Title: Library-matched metabolites in a Piper nigrum (black pepper) plant extract

Piper nigrum is the source of black pepper. Its pungency comes mainly from piperine and related amides of unsaturated fatty or aromatic acids. The extract was analysed by liquid chromatography with tandem mass spectrometry as a teaching dataset for molecular networking, and compounds were named by matching fragment spectra to reference libraries.

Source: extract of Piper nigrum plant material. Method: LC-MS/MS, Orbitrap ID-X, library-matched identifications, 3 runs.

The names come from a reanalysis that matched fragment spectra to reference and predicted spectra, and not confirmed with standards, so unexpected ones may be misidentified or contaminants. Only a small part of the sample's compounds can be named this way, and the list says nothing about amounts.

Arctigenin: identified in 3 of 3 runs; Caffeoylquinic acid: identified in 3 of 3 runs; Feruloyltyramine: identified in 3 of 3 runs; N-Feruloyl-3-methoxytyramine: identified in 3 of 3 runs; N-trans-Sinapoyltyramine: identified in 3 of 3 runs; Pantothenic acid: identified in 3 of 3 runs; Piperine: identified in 3 of 3 runs; Pipernonaline: identified in 3 of 3 runs; Piperolein B: identified in 3 of 3 runs; Piperylin: identified in 3 of 3 runs; Reticuline: identified in 3 of 3 runs; Vicenin 2: identified in 3 of 3 runs; Coclaurine: identified in 2 of 3 runs; Tryptophan: identified in 2 of 3 runs.

Several pepper alkamides were matched: piperine, piperylin, pipernonaline and piperolein B. Tyramine and 3-methoxytyramine amides of hydroxycinnamic acids were also matched, including feruloyltyramine, N-feruloyl-3-methoxytyramine and N-trans-sinapoyltyramine. The alkaloid names reticuline and coclaurine and the lignan arctigenin rest on library matches alone and would need standards to confirm.